Title: Rattus norvegicus Potassium channel tetramerization domain-containing 19 (Kctd19)

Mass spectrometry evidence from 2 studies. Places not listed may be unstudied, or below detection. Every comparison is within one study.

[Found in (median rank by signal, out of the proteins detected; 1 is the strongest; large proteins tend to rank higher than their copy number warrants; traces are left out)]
spermatids [no. 600 of 4200 (1 study)]
spermatocytes [no. 640 of 4300 (1 study)]
testis [no. 3400 of 5600 (1 study)]